NCU09744 – Nuclear pore complex subunit in Neurospora crassa [Q7SEI1]

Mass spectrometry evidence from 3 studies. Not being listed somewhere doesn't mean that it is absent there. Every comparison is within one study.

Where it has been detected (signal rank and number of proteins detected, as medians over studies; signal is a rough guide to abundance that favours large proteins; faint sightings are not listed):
- mycelium | rank 1400 of 3600 (1 study)
- conidia | rank 1500 of 3600 (1 study)
- cultured cells | rank 1600 of 3200 (2 studies, 1300 to 1900)